Proteins of claw-bearing toes of the green anole lizard (Anolis carolinensis) (1 to 395 of 1580)

Whole claw-bearing toes were dissected from green anole lizards and extracted in a strong urea, thiourea and detergent buffer. The toes are small, so the claw could not be separated from the surrounding skin, dermis and skeletal tissue. The study was looking for claw-associated proteins, including homologs of mammalian hair and nail keratins and particular epidermal differentiation complex proteins. Proteins were ranked by how many peptide spectra matched each one.

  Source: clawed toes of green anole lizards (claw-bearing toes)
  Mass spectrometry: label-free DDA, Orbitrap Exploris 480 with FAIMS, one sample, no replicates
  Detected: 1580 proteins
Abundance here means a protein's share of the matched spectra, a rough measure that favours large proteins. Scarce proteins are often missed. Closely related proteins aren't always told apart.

| rank | gene or accession | protein name | abundance (%) |
| --- | --- | --- | --- |
| 1 | H9GED3 | SH3 domain-containing protein | 1.3 |
| 2 | dsp | SH3 domain-containing protein | 1.2 |
| 3 | LOC100553064 | IF rod domain-containing protein | 1.2 |
| 4 | A0A803THA1 | AHNAK nucleoprotein | 1.1 |
| 5 | COL6A3 | Collagen type VI alpha 3 chain | 1.1 |
| 6 | LOC100560037 |  | 1 |
| 7 | COL12A1 | Collagen type XII alpha 1 chain | 0.96 |
| 8 | LOC100566088 | IF rod domain-containing protein | 0.86 |
| 9 | LOC100562375 | Albumin domain-containing protein | 0.68 |
| 10 | COL1A1 | Alpha-1 type I collagen | 0.65 |
| 11 | KRT5L4 |  | 0.65 |
| 12 | apob | Apolipoprotein B | 0.58 |
| 13 | KRT15 | Keratin 15 | 0.58 |
| 14 | LOC100564200 | IF rod domain-containing protein | 0.57 |
| 15 | myh9 | Myosin-9 | 0.51 |
| 16 | COL1A2 | Collagen type I alpha 2 chain | 0.5 |
| 17 | DYNC1H1 | Dynein cytoplasmic 1 heavy chain 1 | 0.48 |
| 18 | flna | Calponin-homology (CH) domain-containing protein | 0.48 |
| 19 | VIM | Vimentin | 0.46 |
| 20 | SPTBN1 | Spectrin beta chain | 0.46 |
| 21 | krt36 | Keratin 36 | 0.44 |
| 22 | dst | SH3 domain-containing protein | 0.43 |
| 23 | FN1 | Fibronectin | 0.4 |
| 24 | A0A803T3H5 | Lamin A/C | 0.39 |
| 25 | li-ac-37 | Keratin | 0.38 |
| 26 | c3 | Complement C3 | 0.37 |
| 27 | LOC100564200 |  | 0.37 |
| 28 | actn4 | Alpha-actinin-4 | 0.36 |
| 29 | KRT84L1 |  | 0.36 |
| 30 | LOC100554738 | Transferrin-like domain-containing protein | 0.35 |
| 31 | PPL | Periplakin | 0.34 |
| 32 | krt36 |  | 0.33 |
| 33 | A0A803T1B7 | EF-hand domain-containing protein | 0.33 |
| 34 | iqgap1 | IQ motif containing GTPase activating protein 1 | 0.31 |
| 35 | LOC100337545 | Keratin aHB1 | 0.31 |
| 36 | A0A803STS1 | EF-hand domain-containing protein | 0.31 |
| 37 | TLN1 | Talin 1 | 0.3 |
| 38 | A0A803TS16 | Fibronectin type-III domain-containing protein | 0.3 |
| 39 | G1KUH3 | Junction plakoglobin | 0.29 |
| 40 | MATN1 | Matrilin 1 | 0.29 |
| 41 | LOC100565442 | Cadherin domain-containing protein | 0.28 |
| 42 | VCP | Transitional endoplasmic reticulum ATPase | 0.27 |
| 43 | MSN | Moesin | 0.27 |
| 44 | PKP1 | Plakophilin 1 | 0.27 |
| 45 | COL6A2 | Collagen type VI alpha 2 chain | 0.27 |
| 46 | eppk1 | Uncharacterized protein | 0.26 |
| 47 | LOC100567488 | Beta-actin | 0.26 |
| 48 | FLNB | Filamin B | 0.26 |
| 49 | LOC100566793 | Complement C3 | 0.26 |
| 50 | POSTN | Periostin | 0.26 |
| 51 | ACTN1 | Alpha-actinin-1 | 0.25 |
| 52 | VCL | Vinculin | 0.25 |
| 53 | myh11 | Myosin heavy chain 14 | 0.24 |
| 54 | LAMA3 | Laminin subunit alpha 3 | 0.24 |
| 55 | LOC100552076 | IF rod domain-containing protein | 0.24 |
| 56 | LOC100557873 | Alpha-2-macroglobulin-like protein 1 | 0.24 |
| 57 | G1KPP3 | Fibronectin type-III domain-containing protein | 0.23 |
| 58 | ANXA2 | Annexin | 0.23 |
| 59 | A0A803TES0 | Methanethiol oxidase | 0.22 |
| 60 | HSP90AB1 | Heat shock protein 90 alpha family class B member 1 | 0.22 |
| 61 | A0A803T2N4 | Alpha-macroglobulin receptor-binding domain-containing protein | 0.22 |
| 62 | CLTC | Clathrin heavy chain | 0.22 |
| 63 | KRT84L2 |  | 0.21 |
| 64 | FBN1 | Fibrillin 1 | 0.21 |
| 65 | LOC100562036 | Tubulin alpha chain | 0.21 |
| 66 | HSPA2 | Heat shock protein family A (Hsp70) member 2 | 0.21 |
| 67 | A0A803TA36 | Alpha-macroglobulin receptor-binding domain-containing protein | 0.21 |
| 68 | G1KH79 | Inter-alpha-trypsin inhibitor heavy chain H3 | 0.2 |
| 69 | DSG1 | Desmoglein 4 | 0.2 |
| 70 | LOC100556620 | Globin domain-containing protein | 0.2 |
| 71 | UBA1 | E1 ubiquitin-activating enzyme | 0.2 |
| 72 | ACTC1 | Actin, alpha cardiac muscle 1 | 0.2 |
| 73 | G1KYJ6 | Desmoplakin SH3 domain-containing protein | 0.19 |
| 74 | LOC100561212 | Tubulin alpha chain | 0.19 |
| 75 | LOC100564843 | Alpha-2-macroglobulin | 0.19 |
| 76 | LOC100560629 | Keratin, type II cytoskeletal 5 | 0.18 |
| 77 | LMNB1 | Lamin B1 | 0.18 |
| 78 | LOC100562152 | Tubulin alpha chain | 0.18 |
| 79 | sptbn2 | Spectrin beta chain | 0.18 |
| 80 | LOC100553546 | Methanethiol oxidase | 0.18 |
| 81 | PLS3 | Plastin-3 | 0.18 |
| 82 | HSPA8 | Heat shock protein family A (Hsp70) member 8 | 0.18 |
| 83 | LOC100564866 | Actin alpha 2, smooth muscle | 0.17 |
| 84 | PAPLN | Papilin, proteoglycan like sulfated glycoprotein | 0.17 |
| 85 | EDGY2 |  | 0.17 |
| 86 | HSP90B1 | Endoplasmin | 0.17 |
| 87 | ATP5F1B | ATP synthase subunit beta | 0.17 |
| 88 | DCN | Decorin | 0.16 |
| 89 | ATP5F1A | ATP synthase subunit alpha | 0.16 |
| 90 | G1KD77 | VWFA domain-containing protein | 0.16 |
| 91 | ANXA1 | Annexin | 0.16 |
| 92 | glud1 | Glutamate dehydrogenase 1, mitochondrial | 0.16 |
| 93 | LTA4H | Leukotriene A(4) hydrolase | 0.16 |
| 94 | A0A803TSR9 | VWFA domain-containing protein | 0.16 |
| 95 | A0A803T123 | VWFA domain-containing protein | 0.16 |
| 96 | LOC100562580 | Methanethiol oxidase | 0.16 |
| 97 | LOC100564542 | Sodium/potassium-transporting ATPase subunit alpha | 0.16 |
| 98 | LOC100554364 | Heat shock protein family A (Hsp70) member 8 | 0.16 |
| 99 | H9GQF6 | Ig-like domain-containing protein | 0.16 |
| 100 | LAMB2 | Laminin subunit beta 2 | 0.16 |
| 101 | EEF1A1 | Elongation factor 1-alpha | 0.16 |
| 102 | tubb4b | Tubulin beta chain | 0.16 |
| 103 | ITGB4 | Integrin beta | 0.15 |
| 104 | H9GL50 | Methanethiol oxidase | 0.15 |
| 105 | gpi | Glucose-6-phosphate isomerase | 0.15 |
| 106 | PKM | Pyruvate kinase | 0.15 |
| 107 | mvp | Major vault protein | 0.15 |
| 108 | MATN4 | Matrilin 4 | 0.15 |
| 109 | TNC | Tenascin C | 0.15 |
| 110 | GC | Vitamin D-binding protein | 0.15 |
| 111 | KRT84L3 |  | 0.15 |
| 112 | LOC100560217 | Serpin domain-containing protein | 0.15 |
| 113 | DES | Desmin | 0.15 |
| 114 | EPRS1 | Glutamyl-prolyl-tRNA synthetase 1 | 0.15 |
| 115 | KRT9L2 |  | 0.15 |
| 116 | ANXA5 | Annexin | 0.15 |
| 117 | GAPDH | Glyceraldehyde-3-phosphate dehydrogenase | 0.15 |
| 118 | hspa5 | 78 kDa glucose-regulated protein | 0.15 |
| 119 | capn1 | Calpain-1 catalytic subunit | 0.15 |
| 120 | A0A803TWS7 | Tenascin XB | 0.15 |
| 121 | VILL | Villin like | 0.14 |
| 122 | LOC100566287 | IF rod domain-containing protein | 0.14 |
| 123 | hsp90aa1 | Heat shock protein HSP 90-alpha | 0.14 |
| 124 | CTSD | Cathepsin D | 0.14 |
| 125 | CP | ferroxidase | 0.14 |
| 126 | A0A803T9A6 | Inter-alpha-trypsin inhibitor heavy chain H3 | 0.14 |
| 127 | LOC100561812 | Keratin, type II cytoskeletal 5 | 0.14 |
| 128 | H9GN26 | VWFD domain-containing protein | 0.14 |
| 129 | ANXA6 | Annexin | 0.14 |
| 130 | A0A803TYG0 | Fibronectin type-III domain-containing protein | 0.14 |
| 131 | ALDOA | Fructose-bisphosphate aldolase | 0.14 |
| 132 | MARS1 | Methionine--tRNA ligase, cytoplasmic | 0.14 |
| 133 | MYOF | Myoferlin | 0.14 |
| 134 | TKT | Transketolase | 0.14 |
| 135 | krt8 | Keratin, type II cytoskeletal 8 | 0.14 |
| 136 | H9GJW7 | Aggrecan core protein | 0.14 |
| 137 | tktl1 | transketolase | 0.14 |
| 138 | A0A803T1H6 | VWFA domain-containing protein | 0.13 |
| 139 | A0A803T9Z4 | Alpha-1,4 glucan phosphorylase | 0.13 |
| 140 | VAT1 | Vesicle amine transport 1 | 0.13 |
| 141 | FGB | Fibrinogen beta chain | 0.13 |
| 142 | SFN | Stratifin | 0.13 |
| 143 | ILF3 | Interleukin enhancer binding factor 3 | 0.13 |
| 144 | g6pd | Glucose-6-phosphate 1-dehydrogenase | 0.13 |
| 145 | PRELP | Proline and arginine rich end leucine rich repeat protein | 0.13 |
| 146 | BLMH | Bleomycin hydrolase | 0.13 |
| 147 | LOC100567732 | PLA2c domain-containing protein | 0.13 |
| 148 | NUMA1 | Nuclear mitotic apparatus protein 1 | 0.13 |
| 149 | HNRNPK | Heterogeneous nuclear ribonucleoprotein K | 0.13 |
| 150 | PKP3 | Plakophilin 3 | 0.12 |
| 151 | LOC100554736 | Uncharacterized protein | 0.12 |
| 152 | LAMC2 | Laminin subunit gamma 2 | 0.12 |
| 153 | LOC100553253 | IF rod domain-containing protein | 0.12 |
| 154 | PA2G4 | Proliferation-associated 2G4 | 0.12 |
| 155 | A0A803SYH4 | EH domain containing 2 | 0.12 |
| 156 | EZR | Ezrin | 0.12 |
| 157 | CLTCL1 | Clathrin heavy chain | 0.12 |
| 158 | LAMB3 | Laminin subunit beta 3 | 0.12 |
| 159 | BGN | Biglycan | 0.12 |
| 160 | PREP | Prolyl endopeptidase | 0.12 |
| 161 | LOC100560351 | Methanethiol oxidase | 0.12 |
| 162 | LOC100556353 | Methanethiol oxidase | 0.12 |
| 163 | DPYSL3 | Dihydropyrimidinase like 3 | 0.12 |
| 164 | MYH10 | Myosin heavy chain 10 | 0.12 |
| 165 | CCT7 | T-complex protein 1 subunit eta | 0.12 |
| 166 | PRPH | Peripherin | 0.11 |
| 167 | CTNNA1 | Catenin alpha 1 | 0.11 |
| 168 | AVIL | Advillin | 0.11 |
| 169 | ncl | RRM domain-containing protein | 0.11 |
| 170 | LOC100566348 | vesicle-fusing ATPase | 0.11 |
| 171 | HSPA4 | Heat shock protein family A (Hsp70) member 4 | 0.11 |
| 172 | P4HB | Protein disulfide-isomerase | 0.11 |
| 173 | LOC103279745 | Serpin domain-containing protein | 0.11 |
| 174 | PYGB | Alpha-1,4 glucan phosphorylase | 0.11 |
| 175 | ddx3x | RNA helicase | 0.11 |
| 176 | gdi2 | Rab GDP dissociation inhibitor | 0.11 |
| 177 | tubal3 | Tubulin alpha chain | 0.11 |
| 178 | TGFBI | Transforming growth factor-beta-induced protein ig-h3 | 0.11 |
| 179 | LOC100567116 | Calpain 11 | 0.11 |
| 180 | LOC100567055 | IF rod domain-containing protein | 0.11 |
| 181 | hnrnpa3 | RRM domain-containing protein | 0.11 |
| 182 | PDIA3 | Protein disulfide-isomerase | 0.11 |
| 183 | krt18 | IF rod domain-containing protein | 0.11 |
| 184 | A0A803TKB1 | Sushi domain-containing protein | 0.11 |
| 185 | EDCC1 |  | 0.11 |
| 186 | got2 | Aspartate aminotransferase | 0.11 |
| 187 | cct3 | T-complex protein 1 subunit gamma | 0.11 |
| 188 | CTNND1 | Catenin delta 1 | 0.11 |
| 189 | TPI1 | Triosephosphate isomerase | 0.11 |
| 190 | psmd2 | 26S proteasome non-ATPase regulatory subunit 2 | 0.11 |
| 191 | ITIH2 | Inter-alpha-trypsin inhibitor heavy chain 2 | 0.11 |
| 192 | R4GDI2 | Fucolectin tachylectin-4 pentraxin-1 domain-containing protein | 0.1 |
| 193 | ATP6V1A | H(+)-transporting two-sector ATPase | 0.1 |
| 194 | TPR | Nucleoprotein TPR | 0.1 |
| 195 | TRIM29 | Tripartite motif containing 29 | 0.1 |
| 196 | CALR | Calreticulin | 0.1 |
| 197 | ywhaz | Tyrosine 3-monooxygenase/tryptophan 5-monooxygenase activation protein zeta | 0.1 |
| 198 | COL2A1 | Collagen type II alpha 1 chain | 0.1 |
| 199 | HNRNPA2B1 | Heterogeneous nuclear ribonucleoprotein A2/B1 | 0.1 |
| 200 | A0A803SR08 | EMI domain-containing protein | 0.1 |
| 201 | anxa7 | Annexin | 0.1 |
| 202 | H9G4K1 | Aldehyde dehydrogenase family 3 member A2 | 0.1 |
| 203 | akap12 | A kinase-anchoring proteins AKAP-5 and AKAP-12 calmodulin (CaM)-binding domain-containing protein | 0.1 |
| 204 | CCT8 | T-complex protein 1 subunit theta | 0.1 |
| 205 | rack1 | Small ribosomal subunit protein RACK1 | 0.1 |
| 206 | NID1 | Nidogen 1 | 0.1 |
| 207 | DPYSL2 | Dihydropyrimidinase-related protein 2 | 0.1 |
| 208 | LOC100552501 | glutathione transferase | 0.1 |
| 209 | hnrnpr | RRM domain-containing protein | 0.1 |
| 210 | SYNCRIP | Synaptotagmin binding cytoplasmic RNA interacting protein | 0.096 |
| 211 | A0A803TZI3 | Methanethiol oxidase | 0.096 |
| 212 | aldh9a1 | 4-trimethylaminobutyraldehyde dehydrogenase | 0.096 |
| 213 | SEPTIN2 | Septin | 0.096 |
| 214 | F13A1 | Coagulation factor XIII A chain | 0.096 |
| 215 | AARS | Alanine--tRNA ligase | 0.096 |
| 216 | ogdh | 2-oxoglutarate dehydrogenase complex component E1 | 0.096 |
| 217 | plg | Plasminogen | 0.096 |
| 218 | AHCY | Adenosylhomocysteinase | 0.096 |
| 219 | ATP2B4 | Calcium-transporting ATPase | 0.096 |
| 220 | ALDH2 | Aldehyde dehydrogenase, mitochondrial | 0.096 |
| 221 | HSPA9 | Stress-70 protein, mitochondrial | 0.096 |
| 222 | LOC100554987 | Methanethiol oxidase | 0.091 |
| 223 | A0A803TE62 | AHNAK nucleoprotein | 0.091 |
| 224 | EIF3A | Eukaryotic translation initiation factor 3 subunit A | 0.091 |
| 225 | DDX1 | ATP-dependent RNA helicase DDX1 | 0.091 |
| 226 | LOC100561353 | Complement component C9 | 0.091 |
| 227 | H9GPW7 | Transglutaminase-like domain-containing protein | 0.091 |
| 228 | IDH1 | Isocitrate dehydrogenase | 0.091 |
| 229 | H9G957 | Annexin | 0.091 |
| 230 | CNDP2 | Cytosolic non-specific dipeptidase | 0.091 |
| 231 | ddx17 | RNA helicase | 0.091 |
| 232 | H9GA84 | Creatine kinase M-type | 0.091 |
| 233 | ATIC | Bifunctional purine biosynthesis protein ATIC | 0.091 |
| 234 | ldha | L-lactate dehydrogenase | 0.091 |
| 235 | TNN | Tenascin N | 0.091 |
| 236 | RDX | Radixin | 0.091 |
| 237 | H9G5R5 | Cytoplasmic aconitate hydratase | 0.091 |
| 238 | A0A803TGL3 | Catalase core domain-containing protein | 0.086 |
| 239 | SAMHD1 | Deoxynucleoside triphosphate triphosphohydrolase SAMHD1 | 0.086 |
| 240 | PSMD1 | 26S proteasome non-ATPase regulatory subunit 1 | 0.086 |
| 241 | MYEF2 | Myelin expression factor 2 | 0.086 |
| 242 | pdcd6ip | BRO1 domain-containing protein | 0.086 |
| 243 | AP2A1 | AP-2 complex subunit alpha | 0.086 |
| 244 | WDR1 | WD repeat domain 1 | 0.086 |
| 245 | PGM2 | Phosphoglucomutase 2 | 0.086 |
| 246 | STAT1 | Signal transducer and activator of transcription | 0.086 |
| 247 | TALDO1 | Transaldolase | 0.086 |
| 248 | FGG | Fibrinogen gamma chain | 0.086 |
| 249 | RNH1 | Ribonuclease inhibitor | 0.086 |
| 250 | ITIH4 | Inter-alpha-trypsin inhibitor heavy chain 4 | 0.086 |
| 251 | cap1 | Adenylyl cyclase-associated protein | 0.086 |
| 252 | CSPG4 | Chondroitin sulfate proteoglycan 4 | 0.086 |
| 253 | USP5 | Ubiquitin carboxyl-terminal hydrolase | 0.086 |
| 254 | RPL4 | Ribosomal protein L4 | 0.086 |
| 255 | LOC100562920 | Serpin domain-containing protein | 0.086 |
| 256 | tmpo | Thymopoietin | 0.086 |
| 257 | CTNNB1 | Catenin beta-1 | 0.086 |
| 258 | L7MZT5 | Methanethiol oxidase | 0.086 |
| 259 | COL3A1 | Collagen type III alpha 1 chain | 0.086 |
| 260 | A0A803TJX9 | Tubulin beta chain | 0.086 |
| 261 | LOC100555038 | 40S ribosomal protein S4 | 0.086 |
| 262 | G1KL13 | Uncharacterized protein | 0.086 |
| 263 | TCP1 | T-complex protein 1 subunit alpha | 0.086 |
| 264 | niban2 | PH domain-containing protein | 0.081 |
| 265 | LOC100568179 | NADH-cytochrome b5 reductase | 0.081 |
| 266 | RAB7A | RAB7A, member RAS oncogene family | 0.081 |
| 267 | SEPTIN11 | Septin | 0.081 |
| 268 | txnrd3 | Uncharacterized protein | 0.081 |
| 269 | G1KYH5 | CD109 molecule | 0.081 |
| 270 | KANK2 | KN motif and ankyrin repeat domain-containing protein 2 | 0.081 |
| 271 | DNM2 | dynamin GTPase | 0.081 |
| 272 | ANXA3 | Annexin | 0.081 |
| 273 | idh2 | Isocitrate dehydrogenase | 0.081 |
| 274 | YWHAQ | Tyrosine 3-monooxygenase/tryptophan 5-monooxygenase activation protein theta | 0.081 |
| 275 | G1KQP2 | Uncharacterized protein | 0.081 |
| 276 | CORO1A | Coronin | 0.081 |
| 277 | CKB | creatine kinase | 0.081 |
| 278 | rpsa | Small ribosomal subunit protein uS2 | 0.081 |
| 279 | HNRNPL | Heterogeneous nuclear ribonucleoprotein L | 0.081 |
| 280 | LOC100554058 | Alcohol dehydrogenase 1F | 0.081 |
| 281 | LOC100566180 | Fibronectin type-II domain-containing protein | 0.081 |
| 282 | H9GGN9 | B box-type domain-containing protein | 0.081 |
| 283 | aldh3b1 | Aldehyde dehydrogenase | 0.081 |
| 284 | ESYT1 | Extended synaptotagmin 1 | 0.081 |
| 285 | LOC100551552 | Albumin domain-containing protein | 0.081 |
| 286 | flot1 | Flotillin | 0.081 |
| 287 | pabpc1 | Polyadenylate-binding protein | 0.081 |
| 288 | SFPQ | Splicing factor proline and glutamine rich | 0.081 |
| 289 | rplp0 | 60S acidic ribosomal protein P0 | 0.081 |
| 290 | VDAC2 | Voltage-dependent anion-selective channel protein 2 | 0.081 |
| 291 | fga | Fibrinogen alpha chain | 0.081 |
| 292 | LOC100552598 | Uricase | 0.076 |
| 293 | KRT78L1 |  | 0.076 |
| 294 | ppp2r1a | Protein phosphatase 2 scaffold subunit Aalpha | 0.076 |
| 295 | LOC100563651 | Queuosine 5'-phosphate N-glycosylase/hydrolase | 0.076 |
| 296 | GSTM4 | Glutathione S-transferase | 0.076 |
| 297 | NSF | Vesicle-fusing ATPase | 0.076 |
| 298 | PDIA4 | Protein disulfide-isomerase A4 | 0.076 |
| 299 | CS | Citrate synthase | 0.076 |
| 300 | A0A803TA60 | Keratin, type I cytoskeletal 20 | 0.076 |
| 301 | SDHA | Succinate dehydrogenase [ubiquinone] flavoprotein subunit, mitochondrial | 0.076 |
| 302 | ACO2 | Aconitate hydratase, mitochondrial | 0.076 |
| 303 | HDLBP | High density lipoprotein binding protein | 0.076 |
| 304 | NPEPPS | Aminopeptidase puromycin sensitive | 0.076 |
| 305 | LOC100560431 | Anaphylatoxin-like domain-containing protein | 0.076 |
| 306 | A0A803SP27 | Tenascin XB | 0.076 |
| 307 | chad | Chondroadherin | 0.076 |
| 308 | LOC100552670 | Histone H2A | 0.076 |
| 309 | CCT4 | T-complex protein 1 subunit delta | 0.076 |
| 310 | RPS3A | Small ribosomal subunit protein eS1 | 0.076 |
| 311 | NEFL | Neurofilament light polypeptide | 0.076 |
| 312 | LOC100564788 | Aldo-keto reductase family 1 member B1 | 0.076 |
| 313 | LOC100553870 | Histone H4 | 0.076 |
| 314 | DARS1 | Aspartate--tRNA ligase, cytoplasmic | 0.076 |
| 315 | eef2 | Tr-type G domain-containing protein | 0.076 |
| 316 | EIF4G1 | Eukaryotic translation initiation factor 4 gamma 1 | 0.076 |
| 317 | eif3c | Eukaryotic translation initiation factor 3 subunit C | 0.076 |
| 318 | rps9 | Small ribosomal subunit protein uS4 | 0.076 |
| 319 | ITGA6 | Integrin subunit alpha 6 | 0.076 |
| 320 | H9GDK3 | Talin 2 | 0.076 |
| 321 | SCIN | Scinderin | 0.076 |
| 322 | SEC31A | Protein transport protein Sec31A | 0.071 |
| 323 | A0A803T4W8 | CD109 molecule | 0.071 |
| 324 | COL4A1 | Collagen type IV alpha 1 chain | 0.071 |
| 325 | RNPEP | Arginyl aminopeptidase | 0.071 |
| 326 | H9GLB7 | Cartilage oligomeric matrix protein | 0.071 |
| 327 | OGN | Mimecan | 0.071 |
| 328 | COL9A1 | Collagen type IX alpha 1 chain | 0.071 |
| 329 | LOC100563808 | IF rod domain-containing protein | 0.071 |
| 330 | A0A803SZ13 | enoyl-CoA hydratase | 0.071 |
| 331 | LOC100552694 | Globin domain-containing protein | 0.071 |
| 332 | ACTR3 | Actin related protein 3 | 0.071 |
| 333 | CCT2 | T-complex protein 1 subunit beta | 0.071 |
| 334 | MATR3 | Matrin 3 | 0.071 |
| 335 | IQGAP2 | IQ motif containing GTPase activating protein 2 | 0.071 |
| 336 | NIBAN1 | Niban apoptosis regulator 1 | 0.071 |
| 337 | LOC100559048 | Uncharacterized protein | 0.071 |
| 338 | SEPTIN7 | Septin | 0.071 |
| 339 | ACTR1B | Actin related protein 1B | 0.071 |
| 340 | LRPPRC | Leucine rich pentatricopeptide repeat containing | 0.071 |
| 341 | MDH2 | Malate dehydrogenase | 0.071 |
| 342 | GPLD1 | Glycosylphosphatidylinositol specific phospholipase D1 | 0.071 |
| 343 | tufm | Elongation factor Tu | 0.071 |
| 344 | psmd11 | 26S proteasome non-ATPase regulatory subunit 11 | 0.071 |
| 345 | ARCN1 | Coatomer subunit delta | 0.071 |
| 346 | H9GGY7 | Tropomyosin beta chain | 0.066 |
| 347 | LAMB1 | Laminin subunit beta 1 | 0.066 |
| 348 | QARS1 | glutamine--tRNA ligase | 0.066 |
| 349 | MAPK3 | Mitogen-activated protein kinase | 0.066 |
| 350 | G1KQI2 | Laminin subunit beta 2 | 0.066 |
| 351 | STIP1 | Stress-induced-phosphoprotein 1 | 0.066 |
| 352 | PTGR1 | Prostaglandin reductase 1 | 0.066 |
| 353 | pgk1 | Phosphoglycerate kinase | 0.066 |
| 354 | LOC100561324 | Trans-1,2-dihydrobenzene-1,2-diol dehydrogenase | 0.066 |
| 355 | LOC100557579 | Septin-type G domain-containing protein | 0.066 |
| 356 | A0A803TK12 | Alpha-2-macroglobulin-like protein 1 | 0.066 |
| 357 | CCT5 | T-complex protein 1 subunit epsilon | 0.066 |
| 358 | DNPEP | Aspartyl aminopeptidase | 0.066 |
| 359 | KIF1B | 6-phosphogluconate dehydrogenase, decarboxylating | 0.066 |
| 360 | ASPN | Asporin | 0.066 |
| 361 | ACLY | ATP-citrate synthase | 0.066 |
| 362 | HNRNPUL2 | Heterogeneous nuclear ribonucleoprotein U like 2 | 0.066 |
| 363 | H9GED9 | Cytochrome b-c1 complex subunit 2, mitochondrial | 0.066 |
| 364 | HSPD1 | 60 kDa heat shock protein, mitochondrial | 0.066 |
| 365 | BLVRA | Biliverdin reductase A | 0.066 |
| 366 | LOC100562973 | Methanethiol oxidase | 0.066 |
| 367 | rps3 | DNA-(apurinic or apyrimidinic site) lyase | 0.066 |
| 368 | DHX9 | RNA helicase | 0.066 |
| 369 | ADH5 | S-(hydroxymethyl)glutathione dehydrogenase | 0.066 |
| 370 | LOC100562640 | Fetuin B | 0.066 |
| 371 | PSMC2 | 26S proteasome regulatory subunit 7 | 0.066 |
| 372 | H9GJU5 | Protein-glutamine gamma-glutamyltransferase 2 | 0.066 |
| 373 | PRPF8 | Pre-mRNA processing factor 8 | 0.066 |
| 374 | COL28A1 | Collagen type XXVIII alpha 1 chain | 0.066 |
| 375 | capg | Gelsolin-like domain-containing protein | 0.066 |
| 376 | NDUFS1 | NADH-ubiquinone oxidoreductase 75 kDa subunit, mitochondrial | 0.066 |
| 377 | POR | Cytochrome p450 oxidoreductase | 0.066 |
| 378 | IMMT | MICOS complex subunit MIC60 | 0.061 |
| 379 | CAND1 | Cullin-associated NEDD8-dissociated protein 1 | 0.061 |
| 380 | LOC100556079 | Histone H2B | 0.061 |
| 381 | H9GC37 | PX domain-containing protein | 0.061 |
| 382 | LOC100560613 | Serpin domain-containing protein | 0.061 |
| 383 | AGL | Glycogen debranching enzyme | 0.061 |
| 384 | CPNE1 | Copine 1 | 0.061 |
| 385 | PSMD3 | Proteasome 26S subunit, non-ATPase 3 | 0.061 |
| 386 | H9G7F6 | Microtubule actin crosslinking factor 1 | 0.061 |
| 387 | LOC100556014 | Microtubule-associated protein | 0.061 |
| 388 | NT5C1B | 5'-nucleotidase, cytosolic IB | 0.061 |
| 389 | LOC100554488 | Glutathione S-transferase | 0.061 |
| 390 | PGM1 | Phosphoglucomutase-1 | 0.061 |
| 391 | oxct1 | Succinyl-CoA:3-ketoacid-coenzyme A transferase | 0.061 |
| 392 | col18a1 | FZ domain-containing protein | 0.061 |
| 393 | USO1 | General vesicular transport factor p115 | 0.061 |
| 394 | psmc5 | 26S proteasome regulatory subunit 8 | 0.061 |
| 395 | EIF2S1 | Eukaryotic translation initiation factor 2 subunit 1 | 0.061 |

A hair-keratin homolog (KRT84L1) and keratin aHB1 appear among the top-ranked proteins, next to the epidermal keratins and desmosomal proteins also found in ordinary skin. Matrilin 1, periostin and fibrillar collagens reflect cartilage, bone and connective tissue of the whole toe. Blood proteins such as albumin, apolipoprotein B and complement C3 are also present, so this is not a purified claw.